**Glycodeoxycholic acid sulfate**

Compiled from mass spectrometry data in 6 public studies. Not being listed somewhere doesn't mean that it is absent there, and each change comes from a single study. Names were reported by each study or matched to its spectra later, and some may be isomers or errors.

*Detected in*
  blood plasma (Homo sapiens): 4 studies
  blood serum (Homo sapiens): 2 studies
  urine (Homo sapiens): 1 study